## At1g21770, Acyl-CoA N-acyltransferases (NAT) superfamily protein, Arabidopsis thaliana

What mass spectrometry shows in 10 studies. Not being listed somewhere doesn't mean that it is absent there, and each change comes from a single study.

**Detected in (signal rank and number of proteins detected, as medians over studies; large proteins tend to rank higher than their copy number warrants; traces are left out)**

• whole plant [#1900 of 5600 (4 studies, 1000 to 3400)]
• seed [#2400 of 7800 (1 study)]
• seedling [#2200 of 5800 (5 studies, 1800 to 2800)]

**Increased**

• carbon starvation vs control with carbon, in Arabidopsis thaliana Col-0 plants: 2.3-fold (n=4)
• carbon starvation vs control with carbon, in atg5 knockout, in Arabidopsis thaliana plants: 2.6-fold (n=4)
• carbon starvation vs control with carbon, in atg7 knockout, in Arabidopsis thaliana plants: 2.7-fold (n=4)
• carbon starvation vs control with carbon, in atg8 nine-gene mutant, in Arabidopsis thaliana plants: 3.6-fold (n=4)